## Tc00.1047053506513.110, Peptidase T, putative, Trypanosoma cruzi [Q4DPI6]

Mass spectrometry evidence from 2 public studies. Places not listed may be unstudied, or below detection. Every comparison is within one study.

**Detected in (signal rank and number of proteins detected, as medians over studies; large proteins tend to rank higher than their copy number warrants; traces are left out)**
  epimastigotes [no. 690 of 7500 (1 study)]
  cultured cells [no. 590 of 3200 (1 study)]
  trypomastigotes [no. 1100 of 3400 (1 study)]
  cultured cells (Trypanosoma cruzi with Rattus norvegicus) [no. 1900 of 3100 (1 study)]
  amastigotes [no. 2400 of 4700 (1 study)]

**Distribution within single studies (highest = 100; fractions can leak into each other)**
  trypomastigotes 100, epimastigotes 96, amastigotes 17

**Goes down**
  amastigote vs epimastigote stage — Trypanosoma cruzi CL Brener parasites — 5.6× (n=8)
  amastigotes vs epimastigotes — Trypanosoma cruzi Sylvio X10 amastigotes purified from infected H9-C2 cardiomyocyte cultures vs Trypanosoma cruzi Sylvio X10 epimastigotes from axenic culture — 3.2× (n=4)
  cell-derived trypomastigotes vs epimastigotes — Trypanosoma cruzi Sylvio X10 cell culture-derived trypomastigotes from infected H9-C2 cardiomyocyte cultures vs Trypanosoma cruzi Sylvio X10 epimastigotes from axenic culture — 2.4× (n=4)